**Caenorhabditis elegans akap-1 KH domain-containing protein akap-1**

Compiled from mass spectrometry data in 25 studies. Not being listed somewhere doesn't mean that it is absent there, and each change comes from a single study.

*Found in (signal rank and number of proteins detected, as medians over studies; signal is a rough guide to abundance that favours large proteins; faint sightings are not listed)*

  gonad; rank 530 of 2500 (1 study)
  whole body; rank 1000 of 5100 (5 studies, 980 to 2000)
  germline; rank 440 of 720 (1 study)
  young adult; rank 1400 of 5200 (2 studies, 540 to 2200)
  L4 larva; rank 1700 of 6000 (1 study)
  whole organism; rank 1500 of 4100 (6 studies, 790 to 1800)
  whole animal; rank 1600 of 4700 (4 studies, 820 to 1800)
  larva; rank 1400 of 3300 (1 study)
  gravid adult; rank 1400 of 3400 (1 study)
  intestine; rank 1200 of 2100 (1 study)
  adult worm; rank 1300 of 2100 (1 study)
  dauer larva; rank 1800 of 3100 (1 study)

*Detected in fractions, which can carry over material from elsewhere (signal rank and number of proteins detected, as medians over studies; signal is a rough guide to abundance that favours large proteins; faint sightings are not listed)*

  whole animal, polysomes; rank 380 of 2900 (1 study)
  L4 larva, mitochondria; rank 1100 of 5900 (1 study)

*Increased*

  insoluble fraction of lysate from non-synchronized hsp-17 deletion Caenorhabditis elegans heated at 37 °C; added Hsp16.2 vs no added chaperone: 2.6x (n=4)
  1-day-old adult Caenorhabditis elegans wild-type worms; cisplatin (300 ug/ml, 6 h) vs untreated: 1.4x (n=4)

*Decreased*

  insoluble protein aggregates from Caenorhabditis elegans; day 6 vs day 0, wild type: 7x (n=3)

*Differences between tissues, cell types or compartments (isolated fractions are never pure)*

  Caenorhabditis elegans; gonad vs intestine, single-worm tissue: 4.5x higher (n=6)
  Caenorhabditis elegans; gonad vs intestine, tissue pooled from five worms: 2.2x higher (n=4)
  Caenorhabditis elegans; gonad vs intestine: 3.9x higher (n=3)